**Ptp69D (Tyrosine-protein phosphatase 69D) in Drosophila melanogaster**

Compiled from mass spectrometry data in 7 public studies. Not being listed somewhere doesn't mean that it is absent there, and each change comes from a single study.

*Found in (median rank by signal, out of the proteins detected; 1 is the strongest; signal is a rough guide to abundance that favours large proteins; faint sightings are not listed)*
  prepupa | rank 440 of 6900 (1 study)
  larva | rank 1900 of 5100 (2 studies, 450 to 3400)
  head | rank 2200 of 5300 (3 studies, 1600 to 2900)
  midgut | rank 1600 of 2400 (1 study)

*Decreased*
  dissected guts of adult female Drosophila melanogaster; P. entomophila infection (16 h) vs uninfected: 5.1-fold (n=5)